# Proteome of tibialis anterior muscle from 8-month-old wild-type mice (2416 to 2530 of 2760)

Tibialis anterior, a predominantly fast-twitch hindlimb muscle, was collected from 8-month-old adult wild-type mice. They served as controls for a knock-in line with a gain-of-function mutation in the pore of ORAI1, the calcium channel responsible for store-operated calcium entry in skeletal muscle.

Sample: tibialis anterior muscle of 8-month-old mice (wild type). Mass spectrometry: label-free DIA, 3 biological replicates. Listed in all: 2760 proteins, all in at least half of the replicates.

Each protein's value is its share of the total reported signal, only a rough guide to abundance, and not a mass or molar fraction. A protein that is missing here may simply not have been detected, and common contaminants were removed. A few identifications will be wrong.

2416. Galt (Galactose-1-phosphate uridylyltransferase) [4.7 ppm]
2417. Tlcd4 (TLC domain-containing protein 4) [4.7 ppm]
2418. Fbxo3 (F-box only protein 3) [4.7 ppm]
2419. Niban1 (Protein Niban 1) [4.7 ppm]
2420. Sqstm1 (Sequestosome-1) [4.6 ppm]
2421. Gstt2 (Glutathione S-transferase theta-2) [4.6 ppm, seen in 2 of 3]
2422. Gpx7 (Glutathione peroxidase 7) [4.6 ppm, seen in 2 of 3]
2423. C4b (Complement C4-B) [4.6 ppm]
2424. Adcy9 (Adenylate cyclase type 9) [4.6 ppm]
2425. Pigt (GPI-anchor transamidase component PIGT) [4.6 ppm]
2426. Clasp2 (CLIP-associating protein 2) [4.6 ppm]
2427. Gnpat (Dihydroxyacetone phosphate acyltransferase) [4.6 ppm]
2428. Abcd2 (ATP-binding cassette sub-family D member 2) [4.6 ppm]
2429. Acox3 (Peroxisomal acyl-coenzyme A oxidase 3) [4.5 ppm]
2430. Elmod2 (ELMO domain-containing protein 2) [4.5 ppm]
2431. Ivns1abp (Influenza virus NS1A-binding protein homolog) [4.5 ppm]
2432. Fastkd2 (FAST kinase domain-containing protein 2, mitochondrial) [4.5 ppm]
2433. Dek (Protein DEK) [4.5 ppm]
2434. Myg1 (MYG1 exonuclease) [4.5 ppm]
2435. Flii (Protein flightless-1 homolog) [4.5 ppm]
2436. Mcam (Cell surface glycoprotein MUC18) [4.5 ppm]
2437. Smpdl3a (Cyclic GMP-AMP phosphodiesterase SMPDL3A) [4.4 ppm]
2438. Scfd1 (Sec1 family domain-containing protein 1) [4.4 ppm]
2439. Ntpcr (Cancer-related nucleoside-triphosphatase homolog) [4.4 ppm]
2440. Ccz1 (Vacuolar fusion protein CCZ1 homolog) [4.4 ppm]
2441. Dnaaf5 (Dynein axonemal assembly factor 5) [4.4 ppm]
2442. Eps15 (Epidermal growth factor receptor substrate 15) [4.4 ppm]
2443. Epb41l2 (Band 4.1-like protein 2) [4.4 ppm]
2444. Cotl1 (Coactosin-like protein) [4.3 ppm]
2445. Cds2 (Phosphatidate cytidylyltransferase 2) [4.3 ppm]
2446. Dars2 (Aspartate--tRNA ligase, mitochondrial) [4.3 ppm]
2447. Naa10 (N-alpha-acetyltransferase 10) [4.3 ppm]
2448. Dbnl (Drebrin-like protein) [4.3 ppm]
2449. Serpinb9 (Leukocyte elastase inhibitor) [4.3 ppm]
2450. Api5 (Apoptosis inhibitor 5) [4.3 ppm]
2451. Uba5 (Ubiquitin-like modifier-activating enzyme 5) [4.2 ppm]
2452. Pnpla8 (Calcium-independent phospholipase A2-gamma) [4.2 ppm]
2453. Parp1 (Poly [ADP-ribose] polymerase 1) [4.2 ppm]
2454. Abcd3 (ATP-binding cassette sub-family D member 3) [4.2 ppm, seen in 2 of 3]
2455. Nmral1 (NmrA-like family domain-containing protein 1) [4.2 ppm]
2456. Atp13a1 (Endoplasmic reticulum transmembrane helix translocase) [4.2 ppm]
2457. Brcc3 (Lys-63-specific deubiquitinase BRCC36) [4.2 ppm]
2458. Fmo1 (Flavin-containing monooxygenase 1) [4.2 ppm]
2459. Tpr (Nucleoprotein TPR) [4.2 ppm]
2460. Rmnd1 (Required for meiotic nuclear division protein 1 homolog) [4.2 ppm]
2461. Mtor (Serine/threonine-protein kinase mTOR) [4.1 ppm]
2462. Tmlhe (Trimethyllysine dioxygenase, mitochondrial) [4.1 ppm]
2463. Mrpl16 (Large ribosomal subunit protein uL16m) [4.1 ppm]
2464. Actr3b/Actr3 (Actin-related protein 3B) [4.1 ppm, seen in 2 of 3]
2465. Nup155 (Nuclear pore complex protein Nup155) [4.1 ppm]
2466. Ctsa (Lysosomal protective protein) [4.1 ppm]
2467. Agpat5 (1-acyl-sn-glycerol-3-phosphate acyltransferase epsilon) [4.1 ppm]
2468. Itga1 (Integrin alpha-1) [4.1 ppm]
2469. Vldlr (Very low-density lipoprotein receptor) [4.1 ppm]
2470. Ctnnd1 (Catenin delta-1) [4.1 ppm]
2471. Pfkl (ATP-dependent 6-phosphofructokinase, liver type) [4.1 ppm]
2472. Slc2a1 (Solute carrier family 2, facilitated glucose transporter member 1) [4.1 ppm]
2473. Rilpl1 (RILP-like protein 1) [4.1 ppm]
2474. Armc6 (Armadillo repeat-containing protein 6) [4.1 ppm]
2475. Pdcd10 (Programmed cell death protein 10) [4.1 ppm, seen in 2 of 3]
2476. Cope (Coatomer subunit epsilon) [4.1 ppm]
2477. Nxn (Nucleoredoxin) [4.1 ppm, seen in 2 of 3]
2478. Stom (Stomatin) [4.1 ppm]
2479. Plcd1 (1-phosphatidylinositol 4,5-bisphosphate phosphodiesterase delta-1) [4.1 ppm]
2480. Apobr (Apolipoprotein B receptor) [4 ppm, seen in 2 of 3]
2481. Acly (ATP-citrate synthase) [4 ppm]
2482. Pin1 (Peptidyl-prolyl cis-trans isomerase NIMA-interacting 1) [4 ppm]
2483. Pigs (GPI-anchor transamidase component PIGS) [4 ppm]
2484. Acsf3 (Malonate--CoA ligase ACSF3, mitochondrial) [4 ppm]
2485. Acat2 (Acetyl-CoA acetyltransferase, cytosolic) [4 ppm]
2486. Ptpn1 (Tyrosine-protein phosphatase non-receptor type 1) [4 ppm]
2487. Man2c1 (Alpha-mannosidase 2C1) [4 ppm]
2488. Use1 (Vesicle transport protein USE1) [4 ppm]
2489. Sae1 (SUMO-activating enzyme subunit 1) [4 ppm]
2490. Dnajc28 (DnaJ homolog subfamily C member 28) [4 ppm]
2491. Edc4 (Enhancer of mRNA-decapping protein 4) [3.9 ppm]
2492. Micu1 (Calcium uptake protein 1, mitochondrial) [3.9 ppm]
2493. Nol3 (Nucleolar protein 3) [3.9 ppm]
2494. Nrbp1 (Nuclear receptor-binding protein) [3.9 ppm]
2495. Ccdc51 (Mitochondrial potassium channel) [3.9 ppm]
2496. Nagk (N-acetyl-D-glucosamine kinase) [3.9 ppm, seen in 2 of 3]
2497. Arpc1b (Actin-related protein 2/3 complex subunit 1B) [3.9 ppm]
2498. Tmem177 (Transmembrane protein 177) [3.9 ppm]
2499. Snrnp200 (U5 small nuclear ribonucleoprotein 200 kDa helicase) [3.9 ppm]
2500. Eea1 (Early endosome antigen 1) [3.9 ppm]
2501. Dhx15 (ATP-dependent RNA helicase DHX15) [3.9 ppm]
2502. Wdr37 (WD repeat-containing protein 37) [3.9 ppm]
2503. Sf3b2 (Splicing factor 3B subunit 2) [3.9 ppm]
2504. Smoc2 (SPARC-related modular calcium-binding protein 2) [3.8 ppm, seen in 2 of 3]
2505. Yme1l1 (ATP-dependent zinc metalloprotease YME1L1) [3.8 ppm]
2506. Tjp1 (Tight junction protein 1) [3.8 ppm]
2507. Srp68 (Signal recognition particle subunit SRP68) [3.8 ppm]
2508. Ighv6-3 (Immunoglobulin heavy variable 6-3) [3.8 ppm]
2509. Skic8 (Superkiller complex protein 8) [3.8 ppm, seen in 2 of 3]
2510. Col22a1 (Collagen, type XXII, alpha 1) [3.8 ppm, seen in 2 of 3]
2511. Npc1 (NPC intracellular cholesterol transporter 1) [3.8 ppm, seen in 2 of 3]
2512. Ric8a (Chaperone Ric-8A) [3.8 ppm]
2513. Otud4 (OTU domain-containing protein 4) [3.8 ppm]
2514. Abraxas2 (BRISC complex subunit Abraxas 2) [3.8 ppm]
2515. Ahcyl2 (Putative adenosylhomocysteinase 3) [3.8 ppm]
2516. Camk1 (Calcium/calmodulin-dependent protein kinase type 1) [3.8 ppm]
2517. Myo1d (Unconventional myosin-Id) [3.8 ppm]
2518. Hsd17b11 (Estradiol 17-beta-dehydrogenase 11) [3.8 ppm]
2519. Ndufaf7 (Protein arginine methyltransferase NDUFAF7, mitochondrial) [3.8 ppm]
2520. Dcakd (Dephospho-CoA kinase domain-containing protein) [3.8 ppm]
2521. Isca1 (Iron-sulfur cluster assembly 1 homolog, mitochondrial) [3.8 ppm]
2522. Efhd2 (EF-hand domain-containing protein D2) [3.7 ppm]
2523. Eif2b1 (Translation initiation factor eIF2B subunit alpha) [3.7 ppm]
2524. Selenof (Selenoprotein F) [3.7 ppm]
2525. Akap12 (A-kinase anchor protein 12) [3.7 ppm]
2526. Lsm12 (Protein LSM12) [3.7 ppm]
2527. Vamp7 (Vesicle-associated membrane protein 7) [3.7 ppm]
2528. Tm9sf2 (Transmembrane 9 superfamily member 2) [3.7 ppm]
2529. Lgals3 (Galectin-3) [3.6 ppm]
2530. Hmbs (Porphobilinogen deaminase) [3.6 ppm, seen in 2 of 3]